## CRK CRK proto-oncogene, adaptor protein, Chlorocebus sabaeus

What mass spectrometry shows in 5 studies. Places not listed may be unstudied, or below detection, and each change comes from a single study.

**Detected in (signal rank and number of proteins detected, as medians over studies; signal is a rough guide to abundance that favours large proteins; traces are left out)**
* Vero E6 cells (Chlorocebus sabaeus with Severe acute respiratory syndrome coronavirus 2)  #760 of 4400 (3 studies, 750 to 1400)
* COS-7 cells  #1900 of 7900 (1 study)
* Vero E6 cells  #1600 of 5100 (2 studies, 790 to 2400)